YNK1 – Nucleoside diphosphate kinase, Saccharomyces cerevisiae

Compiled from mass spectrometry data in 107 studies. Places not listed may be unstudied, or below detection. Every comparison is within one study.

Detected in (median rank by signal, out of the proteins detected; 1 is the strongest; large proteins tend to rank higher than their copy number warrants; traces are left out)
colonies  rank 130 of 2500 (1 study)
meiotic cells  rank 160 of 2600 (1 study)
cultured cells  rank 360 of 2800 (94 studies, middle half 200 to 540)
yeast bread (Triticum aestivum with Saccharomyces cerevisiae)  rank 460 of 1400 (1 study)

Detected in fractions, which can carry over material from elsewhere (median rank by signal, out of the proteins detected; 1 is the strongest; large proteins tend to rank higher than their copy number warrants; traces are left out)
cultured cells, mitochondria  rank 490 of 3300 (2 studies, 230 to 740)
cultured cells, soluble fraction  rank 530 of 2700 (2 studies, 360 to 690)
cultured cells, cytosol  rank 540 of 2600 (1 study)
cultured cells, vacuoles  rank 500 of 2000 (1 study)
cultured cells, nucleus  rank 730 of 3300 (1 study)
cultured cells, insoluble fraction  rank 870 of 3200 (1 study)

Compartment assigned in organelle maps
cytosol  yeast cells

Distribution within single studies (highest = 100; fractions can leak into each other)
fractions of cultured cells: 50 kDa filter retentate 100, 100 kDa filter retentate 83, 30 kDa filter retentate 6
fractions of cultured cells: cytosol 100, 3,000 g pellet 29, 1,000 g pellet 28, 12,000 g pellet 22, down to 78,000 g pellet 9

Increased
wild-type Saccharomyces cerevisiae cells grown in SCD medium | tunicamycin (4 h) vs untreated | 3.1× (n=4)
wild-type Saccharomyces cerevisiae cells grown in SCD medium | tunicamycin (4 h) vs untreated, in rpn4 deletion cells | 2× (n=4)
Saccharomyces cerevisiae cells | 37 °C for 60 min vs 25 °C, Hsf1-depleted Msn2/4-deleted cells | 1.7× (n=3)
clarified lysate of Saccharomyces cerevisiae BY4742 cells from log-phase culture | desiccated and rehydrated soluble fraction vs total lysate | 2.2× (n=3)
whole-cell homogenate of Saccharomyces cerevisiae (strain SSY122) cells grown in SCD medium | 2 ug/ml tunicamycin (3 h) vs untreated | 1.9× (n=3)
Saccharomyces cerevisiae cells | ethanol vs glucose as carbon source, wild type | 4.3× (n=4)
whole cells of Saccharomyces cerevisiae strain BY4741 | oleate vs glucose as carbon source | 1.6× (n=4)
haploid Saccharomyces cerevisiae cells grown in SCD medium | prior heat shock vs no heat shock, 1 h glucose starvation | 2× (n=4)
haploid Saccharomyces cerevisiae cells grown in SCD medium | prior heat shock vs no heat shock, 20 h glucose starvation | 1.8× (n=4)

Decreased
Saccharomyces cerevisiae chemostat cultures at dilution rate 0.2 per hour | nitrogen limitation (C/N 30) vs carbon limitation | 1.8× (n=2)
Saccharomyces cerevisiae chemostat cultures at dilution rate 0.2 per hour | nitrogen limitation (C/N 50) vs carbon limitation | 2.3× (n=2)
Saccharomyces cerevisiae chemostat cultures at dilution rate 0.2 per hour | nitrogen limitation (C/N 115) vs carbon limitation | 2.8× (n=2)
Saccharomyces cerevisiae anchor-away strain cells | Hsf1 depletion with Msn2/Msn4 deletion vs control strain, at 37 °C for 30 min | 1.7× (n=3)
Saccharomyces cerevisiae cells | 2 h recovery vs YPE growth, wild type | 1.8× (n=3)

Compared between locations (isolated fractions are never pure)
Saccharomyces cerevisiae cells expressing Elo3 bait grown in SCD complete medium | Elo3-isolated ER membranes vs whole cell lysate | 4.7× lower (n=3)

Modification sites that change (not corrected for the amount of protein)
S121 phosphorylation (P36010): Saccharomyces cerevisiae cells grown in synthetic dextrose complete medium | rapamycin for 1 h vs untreated, in npr1 deletion cells | 2.6× higher (n=3)
S121 phosphorylation (P36010): Saccharomyces cerevisiae wild-type cells grown in synthetic dextrose complete medium | nitrogen starvation vs exponential growth, wild type | 1.9× higher (n=6)
S123 phosphorylation (P36010): Saccharomyces cerevisiae wild-type cells grown in synthetic dextrose complete medium | nitrogen starvation vs exponential growth, wild type | 1.9× higher (n=6)
S27 phosphorylation (P36010): Saccharomyces cerevisiae cells grown in SD medium | 8 days of starvation vs exponential growth, both untreated | quantified only in day 8 untreated (n=3)